== ZEAMMB73_Zm00001d003974 – Phosphoenolpyruvate carboxylase family protein in Zea mays ==

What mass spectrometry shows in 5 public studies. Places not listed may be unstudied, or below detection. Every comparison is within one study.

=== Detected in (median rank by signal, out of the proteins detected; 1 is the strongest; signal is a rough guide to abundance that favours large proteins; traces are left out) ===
* leaf	#180 of 1700 (1 study)
* root	#380 of 1600 (2 studies, 270 to 480)
* root (Zea mays with Herbaspirillum seropedicae)	#380 of 1000 (1 study)

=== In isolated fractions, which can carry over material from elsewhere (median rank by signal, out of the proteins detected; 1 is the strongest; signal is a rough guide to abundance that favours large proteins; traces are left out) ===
* root apoplast, apoplastic fluid	#240 of 1200 (1 study)